# Proteome of human HCC38 breast cancer cells carrying an inducible control (luciferase) shRNA [1-240 of 962]

HCC38 is a triple-negative human breast cancer cell line. These cells carried a doxycycline-inducible shRNA against firefly luciferase, which targets no human gene, and were given doxycycline for 48 hours. They serve as the control for cells in which the same system silences BRCA2, a homologous-recombination DNA repair gene. Cells were grown in SILAC medium and lysed in a mild NP-40 detergent buffer, and proteins were separated by gel before digestion.

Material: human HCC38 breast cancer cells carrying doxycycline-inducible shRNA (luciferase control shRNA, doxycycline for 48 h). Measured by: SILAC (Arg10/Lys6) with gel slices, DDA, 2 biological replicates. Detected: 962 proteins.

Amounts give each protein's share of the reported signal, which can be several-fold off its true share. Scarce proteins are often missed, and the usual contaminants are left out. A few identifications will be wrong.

| symbol | share (%) |
| --- | --- |
| ACTG1 | 10 |
| ENO1 | 5.2 |
| EEF1A1/EEF1A1P5 | 4.9 |
| VIM | 4.7 |
| PKM | 3 |
| FLNA | 2.5 |
| HSP90AA1 | 2.5 |
| GAPDH | 2.4 |
| TUBB4B | 2.2 |
| ANXA2/ANXA2P2 | 1.9 |
| HSPA8 | 1.8 |
| TUBA1A/TUBA3E | 1.8 |
| MYH9 | 1.8 |
| KRT18 | 1.5 |
| PRDX1 | 1.3 |
| H4C1 | 1.2 |
| HSP90AB1 | 1.1 |
| H2AC14/H2AC12/H2AJ/… | 1.1 |
| LMNA | 1 |
| HSPA5 | 0.98 |
| H2BC14/H2BC13/H2BC15/… | 0.81 |
| YWHAZ | 0.77 |
| TKT | 0.76 |
| EEF2 | 0.71 |
| KRT8 | 0.68 |
| H3C15/H3-3A/H3C1/… | 0.66 |
| HSP90B1 | 0.66 |
| TPM4 | 0.62 |
| LDHA | 0.6 |
| TUBB | 0.57 |
| ACTN4 | 0.56 |
| LDHB | 0.54 |
| PPIA | 0.52 |
| ALDOA | 0.5 |
| ANXA5 | 0.5 |
| G6PD | 0.49 |
| HSPA1B/HSPA1A | 0.48 |
| KRT7 | 0.47 |
| ATP5F1B | 0.47 |
| MSN | 0.44 |
| NME2 | 0.44 |
| FASN | 0.42 |
| HSPD1 | 0.42 |
| ACTN1 | 0.4 |
| NCL | 0.39 |
| CFL1 | 0.39 |
| ATP5F1A | 0.38 |
| EIF4A1 | 0.36 |
| CALR | 0.36 |
| ACTA1/ACTC1/ACTG2/… | 0.35 |
| TPI1 | 0.35 |
| TAGLN2 | 0.33 |
| HNRNPA1/HNRNPA1L2 | 0.33 |
| SERPINH1 | 0.32 |
| FLNB | 0.32 |
| P4HB | 0.31 |
| UBA52/RPS27A/UBB/… | 0.3 |
| EEF1G | 0.3 |
| HSPA9 | 0.29 |
| HNRNPA2B1 | 0.29 |
| TXNRD1 | 0.29 |
| PDIA3 | 0.29 |
| AHCY | 0.28 |
| HSPB1 | 0.28 |
| ACLY | 0.28 |
| NPM1 | 0.25 |
| MDH2 | 0.24 |
| HLA-A | 0.24 |
| PGK1 | 0.23 |
| GSTP1 | 0.23 |
| PPIB | 0.23 |
| PARP1 | 0.23 |
| HNRNPU | 0.22 |
| CCT8 | 0.22 |
| ANXA1 | 0.22 |
| NQO1 | 0.21 |
| RPL4 | 0.21 |
| HNRNPK | 0.21 |
| PGD | 0.2 |
| CAP1 | 0.2 |
| GANAB | 0.2 |
| YWHAB | 0.2 |
| IMPDH2 | 0.2 |
| IQGAP1 | 0.19 |
| PFN1 | 0.19 |
| VDAC1 | 0.18 |
| PABPC1 | 0.18 |
| PRKCSH | 0.17 |
| HNRNPC | 0.17 |
| CCT7 | 0.17 |
| CCT2 | 0.17 |
| RPSA | 0.16 |
| WDR1 | 0.16 |
| SLC25A5/SLC25A4 | 0.15 |
| UCHL1 | 0.15 |
| LMNB1 | 0.15 |
| LRPPRC | 0.15 |
| RAN | 0.15 |
| CCT3 | 0.15 |
| DYNC1H1 | 0.15 |
| CLTC | 0.14 |
| ATIC | 0.14 |
| RPL5 | 0.14 |
| MYL6 | 0.14 |
| MAPRE1 | 0.14 |
| MIF | 0.14 |
| PRDX2 | 0.13 |
| HNRNPA3 | 0.13 |
| YWHAE | 0.13 |
| RPL7 | 0.13 |
| RPL7A | 0.13 |
| TUBB6 | 0.13 |
| SQSTM1 | 0.13 |
| HYOU1 | 0.13 |
| RPS3 | 0.13 |
| PLS3 | 0.13 |
| PAICS | 0.13 |
| LASP1 | 0.12 |
| TALDO1 | 0.12 |
| HNRNPH1 | 0.12 |
| PHB2 | 0.12 |
| MDH1 | 0.12 |
| TCP1 | 0.12 |
| TFRC | 0.12 |
| RACK1 | 0.12 |
| UBA1 | 0.12 |
| TUBB2A | 0.11 |
| GPI | 0.11 |
| RPN1 | 0.11 |
| CCT4 | 0.11 |
| PGAM1/PGAM2 | 0.11 |
| PSMD2 | 0.11 |
| XRCC5 | 0.11 |
| GDI2 | 0.1 |
| DDX39B | 0.1 |
| H2AZ2/H2AZ1 | 0.1 |
| SND1 | 0.1 |
| VCL | 0.1 |
| RUVBL1 | 0.1 |
| RPS4X | 0.1 |
| ARHGDIA | 0.096 |
| STIP1 | 0.095 |
| RPS3A | 0.095 |
| LGALS1 | 0.095 |
| H2AC6/H2AC25/H2AC4 | 0.093 |
| DDX5 | 0.093 |
| AKR1C1/AKR1C3 | 0.093 |
| PHB1 | 0.092 |
| CANX | 0.092 |
| RPS19 | 0.091 |
| AHNAK | 0.09 |
| EZR | 0.09 |
| HMGB1 | 0.09 |
| EEF1D | 0.089 |
| CAPZB | 0.088 |
| HSPA4 | 0.087 |
| SPTAN1 | 0.086 |
| RPL8 | 0.085 |
| CLIC1 | 0.084 |
| NAP1L1 | 0.083 |
| HNRNPD | 0.083 |
| YWHAG | 0.083 |
| CCT6A | 0.081 |
| SFPQ | 0.079 |
| YBX1 | 0.079 |
| RPS18 | 0.078 |
| CCT5 | 0.078 |
| RPS8 | 0.077 |
| GART | 0.076 |
| RPS2 | 0.076 |
| VAPA | 0.075 |
| EPHX1 | 0.074 |
| RTN4 | 0.074 |
| CKAP4 | 0.074 |
| FXR1 | 0.073 |
| KPNB1 | 0.073 |
| NONO | 0.073 |
| RPS11 | 0.072 |
| RPS13 | 0.072 |
| SET/SETSIP | 0.07 |
| XRCC6 | 0.07 |
| RPL3 | 0.069 |
| HNRNPM | 0.068 |
| SLC25A3 | 0.068 |
| PLOD2 | 0.068 |
| EPRS1 | 0.068 |
| PTBP1 | 0.066 |
| PARK7 | 0.066 |
| VDAC2 | 0.064 |
| MME | 0.063 |
| EIF2A | 0.062 |
| TMPO | 0.062 |
| VCP | 0.061 |
| SLC3A2 | 0.061 |
| SPTBN1 | 0.061 |
| RBMX | 0.061 |
| MACROH2A1 | 0.061 |
| RPL10A | 0.059 |
| MTHFD1 | 0.058 |
| PAFAH1B3 | 0.057 |
| SYNCRIP | 0.056 |
| RUVBL2 | 0.056 |
| APMAP | 0.056 |
| PRDX6 | 0.055 |
| OLA1 | 0.055 |
| PSMC4 | 0.055 |
| UGP2 | 0.053 |
| DHX9 | 0.052 |
| CAVIN1 | 0.051 |
| VARS1 | 0.051 |
| RPL6 | 0.051 |
| RPL10/RPL10L | 0.051 |
| TXN | 0.051 |
| HNRNPH3 | 0.051 |
| GOT2 | 0.05 |
| TXNDC5 | 0.05 |
| ARF1/ARF3 | 0.05 |
| BCAP31 | 0.049 |
| SFN | 0.049 |
| NSFL1C | 0.049 |
| PRKDC | 0.048 |
| PPA1 | 0.048 |
| TUFM | 0.048 |
| EPHA2 | 0.047 |
| ANXA6 | 0.046 |
| RPL13 | 0.046 |
| KARS1 | 0.046 |
| PSMC2 | 0.045 |
| TMX1 | 0.045 |
| CSNK2A1/CSNK2A3 | 0.045 |
| NUDC | 0.045 |
| SHMT2 | 0.044 |
| FKBP3 | 0.044 |
| PLEC | 0.044 |
| TLN1 | 0.044 |
| PCBP1 | 0.043 |
| RPL23A | 0.043 |
| ASPH | 0.043 |
| PSMA7 | 0.043 |
| RPS15A | 0.042 |

Cytoskeletal proteins (cytoplasmic actin, vimentin, tubulins, filamin-A and non-muscle myosin-9) and glycolytic enzymes such as alpha-enolase, pyruvate kinase and GAPDH lead the list, together with chaperones of the HSP90 and HSP70 families. Vimentin sits near the top alongside the simple-epithelial keratins 18, 8 and 7, a mix of mesenchymal and epithelial features that fits a basal-type breast cancer line. Values are each protein's share of the total measured intensity, not absolute amounts. Because the lysis buffer was a mild detergent, proteins that are hard to solubilize may be under-represented.